Cul5 (Cullin 5), Drosophila melanogaster

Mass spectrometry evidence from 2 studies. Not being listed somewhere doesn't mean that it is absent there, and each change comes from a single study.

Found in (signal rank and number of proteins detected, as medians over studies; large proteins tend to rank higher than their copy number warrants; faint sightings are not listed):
• prepupa; rank 2900 of 6900 (1 study)
• S2R+ cells; rank 2700 of 4200 (1 study)
• larva; rank 3200 of 5000 (1 study)